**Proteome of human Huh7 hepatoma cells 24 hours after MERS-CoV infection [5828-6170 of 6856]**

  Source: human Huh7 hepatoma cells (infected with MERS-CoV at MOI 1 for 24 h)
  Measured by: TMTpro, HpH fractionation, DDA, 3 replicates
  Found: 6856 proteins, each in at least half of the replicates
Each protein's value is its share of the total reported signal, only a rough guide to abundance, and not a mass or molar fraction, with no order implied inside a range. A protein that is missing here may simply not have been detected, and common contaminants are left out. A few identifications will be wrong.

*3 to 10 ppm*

| Gene name | Protein |
| --- | --- |
| ABCG2 | Broad substrate specificity ATP-binding cassette transporter ABCG2 |
| ABI2 | Abl interactor 2 |
| ACOT4 | Peroxisomal succinyl-coenzyme A thioesterase |
| ACTN2 | Alpha-actinin-2 |
| ACVR1 | Activin receptor type-1 |
| ADAT3 | Probable inactive tRNA-specific adenosine deaminase-like protein 3 |
| AFG1L | AFG1-like ATPase |
| AGO1 | Protein argonaute-1 |
| AGO3 | Protein argonaute-3 |
| ALG12 | Dol-P-Man:Man(7)GlcNAc(2)-PP-Dol alpha-1,6-mannosyltransferase |
| ALPI | Intestinal-type alkaline phosphatase |
| AMDHD2 | N-acetylglucosamine-6-phosphate deacetylase |
| ANGEL2 | Protein angel homolog 2 |
| ANKRD11 | Ankyrin repeat domain-containing protein 11 |
| ANKRD26 | Ankyrin repeat domain-containing protein 26 |
| ANKRD39 | Ankyrin repeat domain-containing protein 39 |
| ANKRD40 | Ankyrin repeat domain-containing protein 40 |
| AP1S2 | AP-1 complex subunit sigma-2 |
| AP2S1 | AP-2 complex subunit sigma |
| AP4E1 | AP-4 complex subunit epsilon-1 |
| AP5B1 | AP-5 complex subunit beta-1 |
| AP5Z1 | AP-5 complex subunit zeta-1 |
| ARHGEF17 | Rho guanine nucleotide exchange factor 17 |
| ARK2N | Protein ARK2N |
| ARVCF | Splicing regulator ARVCF |
| ASAP1 | Arf-GAP with SH3 domain, ANK repeat and PH domain-containing protein 1 |
| ASNSD1 | Asparagine synthetase domain-containing protein 1 |
| ATG101 | Autophagy-related protein 101 |
| ATG4B | Cysteine protease ATG4B |
| B4GALNT1 | Beta-1,4 N-acetylgalactosaminyltransferase 1 |
| B4GALT3 | Beta-1,4-galactosyltransferase 3 |
| BBS4 | BBSome complex member BBS4 |
| BCL10 | B-cell lymphoma/leukemia 10 |
| BCL7C | B-cell CLL/lymphoma 7 protein family member C |
| BICRA | BRD4-interacting chromatin-remodeling complex-associated protein |
| BRMS1L | Breast cancer metastasis-suppressor 1-like protein |
| BTBD2 | BTB/POZ domain-containing protein 2 |
| C5orf24 | UPF0461 protein C5orf24 |
| CAAP1 | Caspase activity and apoptosis inhibitor 1 |
| CALCOCO1 | Calcium-binding and coiled-coil domain-containing protein 1 |
| CAPN15 | Calpain-15 |
| CARMIL1 | F-actin-uncapping protein LRRC16A |
| CARNMT1 | Carnosine N-methyltransferase |
| CASP9 | Caspase-9 |
| CAVIN1 | Caveolae-associated protein 1 |
| CCDC174 | Coiled-coil domain-containing protein 174 |
| CCDC71 | Coiled-coil domain-containing protein 71 |
| CCNL2 | Cyclin-L2 |
| CDC37L1 | Hsp90 co-chaperone Cdc37-like 1 |
| CDC7 | Cell division cycle 7-related protein kinase |
| CDCA3 | Cell division cycle-associated protein 3 |
| CDS1 | Phosphatidate cytidylyltransferase 1 |
| CDYL | Chromodomain Y-like protein |
| CENPQ | Centromere protein Q |
| CEP76 | Centrosomal protein of 76 kDa |
| CES1P1 | Putative inactive carboxylesterase 4 |
| CHN2 | Beta-chimaerin |
| CHPT1 | Cholinephosphotransferase 1 |
| CINP | Cyclin-dependent kinase 2-interacting protein |
| CMC2 | COX assembly mitochondrial protein 2 homolog |
| CNST | Consortin |
| COA8 | Cytochrome c oxidase assembly factor 8 |
| COQ7 | NADPH-dependent 3-demethoxyubiquinone 3-hydroxylase, mitochondrial |
| COQ8B | Atypical kinase COQ8B, mitochondrial |
| COX11 | Cytochrome c oxidase assembly protein COX11, mitochondrial |
| CRYL1 | Lambda-crystallin homolog |
| CYTH1 | Cytohesin-1 |
| DAAM1 | Disheveled-associated activator of morphogenesis 1 |
| DCP1B | mRNA-decapping enzyme 1B |
| DICER1 | Endoribonuclease Dicer |
| DIS3L | DIS3-like exonuclease 1 |
| DMTN | Dematin |
| DNLZ | DNL-type zinc finger protein |
| DNMT3B | DNA (cytosine-5)-methyltransferase 3B |
| DOCK6 | Dedicator of cytokinesis protein 6 |
| DOLK | Dolichol kinase |
| DPCD | Protein DPCD |
| DPH6 | Diphthine--ammonia ligase |
| DTL | Denticleless protein homolog |
| DTNBP1 | Dysbindin |
| ELF1 | ETS-related transcription factor Elf-1 |
| ELOVL2 | Very long chain fatty acid elongase 2 |
| ELOVL5 | Very long chain fatty acid elongase 5 |
| ELP5 | Elongator complex protein 5 |
| EML3 | Echinoderm microtubule-associated protein-like 3 |
| ENC1 | Ectoderm-neural cortex protein 1 |
| EOGT | EGF domain-specific O-linked N-acetylglucosamine transferase |
| EPB41L4B | Band 4.1-like protein 4B |
| EPC1 | Enhancer of polycomb homolog 1 |
| EPHX4 | Epoxide hydrolase 4 |
| ERBB2 | Receptor tyrosine-protein kinase erbB-2 |
| ERCC5 | DNA excision repair protein ERCC-5 |
| ERCC6 | DNA excision repair protein ERCC-6 |
| ERP27 | Endoplasmic reticulum resident protein 27 |
| ERRFI1 | ERBB receptor feedback inhibitor 1 |
| ESCO1 | N-acetyltransferase ESCO1 |
| ESRP2 | Epithelial splicing regulatory protein 2 |
| F10 | Coagulation factor X |
| FADD | FAS-associated death domain protein |
| FAM210B | Protein FAM210B, mitochondrial |
| FBXO21 | F-box only protein 21 |
| FBXO45 | F-box/SPRY domain-containing protein 1 |
| FBXW8 | F-box/WD repeat-containing protein 8 |
| FDX2 | Ferredoxin-2, mitochondrial |
| FHIP2B | FHF complex subunit HOOK-interacting protein 2B |
| FHL3 | Four and a half LIM domains protein 3 |
| FN3KRP | Ketosamine-3-kinase |
| FOXJ3 | Forkhead box protein J3 |
| FOXO1 | Forkhead box protein O1 |
| FOXRED2 | FAD-dependent oxidoreductase domain-containing protein 2 |
| FRMD8 | FERM domain-containing protein 8 |
| FYN | Tyrosine-protein kinase Fyn |
| GABARAP | Gamma-aminobutyric acid receptor-associated protein |
| GALNT5 | Polypeptide N-acetylgalactosaminyltransferase 5 |
| GATA6 | Transcription factor GATA-6 |
| GBP2 | Guanylate-binding protein 2 |
| GDE1 | Glycerophosphodiester phosphodiesterase 1 |
| GET1 | Guided entry of tail-anchored proteins factor 1 |
| GIPC2 | PDZ domain-containing protein GIPC2 |
| GLCCI1 | Glucocorticoid-induced transcript 1 protein |
| GLIPR2 | Golgi-associated plant pathogenesis-related protein 1 |
| GNA12 | Guanine nucleotide-binding protein subunit alpha-12 |
| GNG12 | Guanine nucleotide-binding protein G(I)/G(S)/G(O) subunit gamma-12 |
| GORAB | RAB6-interacting golgin |
| GPATCH2 | G patch domain-containing protein 2 |
| GPC6 | Glypican-6 |
| GRB14 | Growth factor receptor-bound protein 14 |
| GRK5 | G protein-coupled receptor kinase 5 |
| GSTM4 | Glutathione S-transferase Mu 4 |
| H2BC3 | Histone H2B type 1-B |
| HAUS7 | HAUS augmin-like complex subunit 7 |
| HDAC3 | Histone deacetylase 3 |
| HELZ2 | 3'-5' exoribonuclease HELZ2 |
| HIF1AN | Hypoxia-inducible factor 1-alpha inhibitor |
| HSP90AA2P | Heat shock protein HSP 90-alpha A2 |
| IAH1 | Isoamyl acetate-hydrolyzing esterase 1 homolog |
| ICE1 | Little elongation complex subunit 1 |
| IFI30 | Gamma-interferon-inducible lysosomal thiol reductase |
| IGF2 | Insulin-like growth factor 2 |
| IGSF8 | Immunoglobulin superfamily member 8 |
| IMMP2L | Mitochondrial inner membrane protease subunit 2 |
| IMUP | Immortalization up-regulated protein |
| ING3 | Inhibitor of growth protein 3 |
| INPP5B | Type II inositol 1,4,5-trisphosphate 5-phosphatase |
| INPP5K | Inositol polyphosphate 5-phosphatase K |
| KANSL2 | KAT8 regulatory NSL complex subunit 2 |
| KAT2A | Histone acetyltransferase KAT2A |
| KAT5 | Histone acetyltransferase KAT5 |
| KBTBD6 | Kelch repeat and BTB domain-containing protein 6 |
| KCTD10 | BTB/POZ domain-containing adapter for CUL3-mediated RhoA degradation protein 3 |
| KCTD21 | BTB/POZ domain-containing protein KCTD21 |
| KCTD9 | BTB/POZ domain-containing protein KCTD9 |
| KIF18B | Kinesin-like protein KIF18B |
| KIFAP3 | Kinesin-associated protein 3 |
| KLHL11 | Kelch-like protein 11 |
| KLHL13 | Kelch-like protein 13 |
| KLHL22 | Kelch-like protein 22 |
| KMT2C | Histone-lysine N-methyltransferase 2C |
| LCOR | Ligand-dependent corepressor |
| LGR4 | Leucine-rich repeat-containing G-protein coupled receptor 4 |
| LIMK2 | LIM domain kinase 2 |
| LIN9 | Protein lin-9 homolog |
| LRRC20 | Leucine-rich repeat-containing protein 20 |
| MAP3K4 | Mitogen-activated protein kinase kinase kinase 4 |
| MAPK12 | Mitogen-activated protein kinase 12 |
| MBL2 | Mannose-binding protein C |
| MED26 | Mediator of RNA polymerase II transcription subunit 26 |
| MEX3A | RNA-binding protein MEX3A |
| MOB2 | MOB kinase activator 2 |
| MPDU1 | Mannose-P-dolichol utilization defect 1 protein |
| MRFAP1 | MORF4 family-associated protein 1 |
| MT-CO3 | Cytochrome c oxidase subunit 3 |
| MTBP | Mdm2-binding protein |
| MTMR12 | Myotubularin-related protein 12 |
| MTMR6 | Phosphatidylinositol-3,5-bisphosphate 3-phosphatase MTMR6 |
| MTSS2 | Protein MTSS 2 |
| MVP | Major vault protein |
| MYADM | Myeloid-associated differentiation marker |
| MYBL2 | Myb-related protein B |
| MYH6 | Myosin-6 |
| MYSM1 | Deubiquitinase MYSM1 |
| NCALD | Neurocalcin-delta |
| NCAPH2 | Condensin-2 complex subunit H2 |
| NCOA3 | Nuclear receptor coactivator 3 |
| NEXN | Nexilin |
| NFIC | Nuclear factor 1 C-type |
| NLRX1 | NLR family member X1 |
| NME2P1 | Putative nucleoside diphosphate kinase |
| NR2F2 | COUP transcription factor 2 |
| OFD1 | Centriole and centriolar satellite protein OFD1 |
| ONECUT1 | Hepatocyte nuclear factor 6 |
| PAGR1 | PAXIP1-associated glutamate-rich protein 1 |
| PAN3 | PAN2-PAN3 deadenylation complex subunit PAN3 |
| PANK1 | Pantothenate kinase 1 |
| PANK3 | Pantothenate kinase 3 |
| PBX2 | Pre-B-cell leukemia transcription factor 2 |
| PCBD2 | Pterin-4-alpha-carbinolamine dehydratase 2 |
| PCDHB13 | Protocadherin beta-13 |
| PDCD2 | Programmed cell death protein 2 |
| PDE3A | cGMP-inhibited 3',5'-cyclic phosphodiesterase 3A |
| PDP2 | [Pyruvate dehydrogenase [acetyl-transferring]]-phosphatase 2, mitochondrial |
| PEX19 | Peroxisomal biogenesis factor 19 |
| PEX26 | Peroxisome assembly protein 26 |
| PHC3 | Polyhomeotic-like protein 3 |
| PHF20 | PHD finger protein 20 |
| PHLDA1 | Pleckstrin homology-like domain family A member 1 |
| PIAS4 | E3 SUMO-protein ligase PIAS4 |
| PICK1 | PRKCA-binding protein |
| PIK3R1 | Phosphatidylinositol 3-kinase regulatory subunit alpha |
| PIP4P1 | Type 1 phosphatidylinositol 4,5-bisphosphate 4-phosphatase |
| PLD2 | Phospholipase D2 |
| PLEKHA8 | Pleckstrin homology domain-containing family A member 8 |
| PMM1 | Phosphomannomutase 1 |
| POLE3 | DNA polymerase epsilon subunit 3 |
| PON1 | Serum paraoxonase/arylesterase 1 |
| POT1 | Protection of telomeres protein 1 |
| PPFIBP2 | Liprin-beta-2 |
| PPM1L | Protein phosphatase 1L |
| PRKAB1 | 5'-AMP-activated protein kinase subunit beta-1 |
| PRR15 | Proline-rich protein 15 |
| PSD3 | PH and SEC7 domain-containing protein 3 |
| PSMG3 | Proteasome assembly chaperone 3 |
| PSMG4 | Proteasome assembly chaperone 4 |
| PTCD2 | Pentatricopeptide repeat-containing protein 2, mitochondrial |
| PTPMT1 | Phosphatidylglycerophosphatase and protein-tyrosine phosphatase 1 |
| PTPN3 | Tyrosine-protein phosphatase non-receptor type 3 |
| RAB3IL1 | Guanine nucleotide exchange factor for Rab-3A |
| RAB4B | Ras-related protein Rab-4B |
| RABGAP1L | Rab GTPase-activating protein 1-like |
| RAD51C | DNA repair protein RAD51 homolog 3 |
| RAD54B | DNA repair and recombination protein RAD54B |
| RAP2C | Ras-related protein Rap-2c |
| RASA2 | Ras GTPase-activating protein 2 |
| RBM4B | RNA-binding protein 4B |
| RBMS2 | RNA-binding motif, single-stranded-interacting protein 2 |
| REXO1 | RNA exonuclease 1 homolog |
| RGPD1 | RANBP2-like and GRIP domain-containing protein 1 |
| RHBDF2 | Inactive rhomboid protein 2 |
| RMI2 | RecQ-mediated genome instability protein 2 |
| RNASEH2C | Ribonuclease H2 subunit C |
| RPP25L | Ribonuclease P protein subunit p25-like protein |
| RTN1 | Reticulon-1 |
| RXYLT1 | Ribitol-5-phosphate xylosyltransferase 1 |
| SAT2 | Thialysine N-epsilon-acetyltransferase |
| SCAPER | S phase cyclin A-associated protein in the endoplasmic reticulum |
| SELENOK | Selenoprotein K |
| SELENOT | Thioredoxin reductase-like selenoprotein T |
| SENP7 | Sentrin-specific protease 7 |
| SERF2 | Small EDRK-rich factor 2 |
| SETD7 | Histone-lysine N-methyltransferase SETD7 |
| SGPP1 | Sphingosine-1-phosphate phosphatase 1 |
| SH3BP4 | SH3 domain-binding protein 4 |
| SH3D19 | SH3 domain-containing protein 19 |
| SH3PXD2A | SH3 and PX domain-containing protein 2A |
| SHH | Sonic hedgehog protein |
| SIDT2 | SID1 transmembrane family member 2 |
| SIKE1 | Suppressor of IKBKE 1 |
| SKA2 | Spindle and kinetochore-associated protein 2 |
| SKI | Ski oncogene |
| SLC18B1 | MFS-type transporter SLC18B1 |
| SLC20A1 | Sodium-dependent phosphate transporter 1 |
| SLC25A23 | Mitochondrial adenyl nucleotide antiporter SLC25A23 |
| SLC2A8 | Solute carrier family 2, facilitated glucose transporter member 8 |
| SLC43A2 | Large neutral amino acids transporter small subunit 4 |
| SLC45A4 | Solute carrier family 45 member 4 |
| SLC66A2 | Solute carrier family 66 member 2 |
| SLC9A6 | Sodium/hydrogen exchanger 6 |
| SMG6 | Telomerase-binding protein EST1A |
| SPC25 | Kinetochore protein Spc25 |
| SPPL2B | Signal peptide peptidase-like 2B |
| SRR | Serine racemase |
| STEAP2 | Metalloreductase STEAP2 |
| STK10 | Serine/threonine-protein kinase 10 |
| STK3 | Serine/threonine-protein kinase 3 |
| SULT1A2 | Sulfotransferase 1A2 |
| SV2A | Synaptic vesicle glycoprotein 2A |
| TAF11 | Transcription initiation factor TFIID subunit 11 |
| TBCEL | Tubulin-specific chaperone cofactor E-like protein |
| TBL1X | F-box-like/WD repeat-containing protein TBL1X |
| TCEANC2 | Transcription elongation factor A N-terminal and central domain-containing protein 2 |
| TDP1 | Tyrosyl-DNA phosphodiesterase 1 |
| TFPT | TCF3 fusion partner |
| TGFBR1 | TGF-beta receptor type-1 |
| THAP12 | 52 kDa repressor of the inhibitor of the protein kinase |
| THBS4 | Thrombospondin-4 |
| TIMM8B | Mitochondrial import inner membrane translocase subunit Tim8 B |
| TMCC1 | Transmembrane and coiled-coil domains protein 1 |
| TMEM131L | Transmembrane protein 131-like |
| TMEM132A | Transmembrane protein 132A |
| TMEM186 | Transmembrane protein 186 |
| TMEM222 | Transmembrane protein 222 |
| TMEM45B | Transmembrane protein 45B |
| TMEM68 | DGAT1/2-independent enzyme synthesizing storage lipids |
| TOM1L2 | TOM1-like protein 2 |
| TONSL | Tonsoku-like protein |
| TRAPPC9 | Trafficking protein particle complex subunit 9 |
| TRIM11 | E3 ubiquitin-protein ligase TRIM11 |
| TRIO | Triple functional domain protein |
| TRMT2B | tRNA (uracil-5-)-methyltransferase homolog B |
| TRMT44 | Probable tRNA (uracil-O(2)-)-methyltransferase |
| TSEN54 | tRNA-splicing endonuclease subunit Sen54 |
| TSKU | Tsukushi |
| TTC39C | Tetratricopeptide repeat protein 39C |
| TUBB8 | Tubulin beta-8 chain |
| TXNDC15 | Thioredoxin domain-containing protein 15 |
| TXNDC16 | Thioredoxin domain-containing protein 16 |
| UBA52 | Ubiquitin-ribosomal protein eL40 fusion protein |
| UBE2F | NEDD8-conjugating enzyme UBE2F |
| UBL3 | Ubiquitin-like protein 3 |
| UBL5 | Ubiquitin-like protein 5 |
| UBTD2 | Ubiquitin domain-containing protein 2 |
| UCK1 | Uridine-cytidine kinase 1 |
| UNC13B | Protein unc-13 homolog B |
| USF2 | Upstream stimulatory factor 2 |
| USP40 | Ubiquitin carboxyl-terminal hydrolase 40 |
| UXS1 | UDP-glucuronic acid decarboxylase 1 |
| VAMP5 | Vesicle-associated membrane protein 5 |
| VMA22 | Vacuolar ATPase assembly protein VMA22 |
| VPS37C | Vacuolar protein sorting-associated protein 37C |
| VPS54 | Vacuolar protein sorting-associated protein 54 |
| WDR73 | Integrator complex assembly factor WDR73 |
| WRAP53 | Telomerase Cajal body protein 1 |
| WWOX | WW domain-containing oxidoreductase |
| XRCC3 | DNA repair protein XRCC3 |
| YIPF2 | Protein YIPF2 |
| ZBTB40 | Zinc finger and BTB domain-containing protein 40 |
| ZCCHC7 | Zinc finger CCHC domain-containing protein 7 |
| ZCCHC9 | Zinc finger CCHC domain-containing protein 9 |
| ZDHHC18 | Palmitoyltransferase ZDHHC18 |
| ZDHHC7 | Palmitoyltransferase ZDHHC7 |
| ZFAND5 | AN1-type zinc finger protein 5 |
| ZFYVE26 | Zinc finger FYVE domain-containing protein 26 |
| ZG16B | Pancreatic adenocarcinoma up-regulated factor |
| ZKSCAN8 | Zinc finger protein with KRAB and SCAN domains 8 |
| ZNF106 | Zinc finger protein 106 |
| ZNF143 | Zinc finger protein 143 |
| ZNF362 | Zinc finger protein 362 |
| ZNF445 | Zinc finger protein 445 |
| ZNF70 | Zinc finger protein 70 |
| ZNF865 | Zinc finger protein 865 |
| ZNFX1 | NFX1-type zinc finger-containing protein 1 |
| ZNHIT2 | Zinc finger HIT domain-containing protein 2 |
| ZWINT | Outer kinetochore KNL1 complex subunit ZWINT |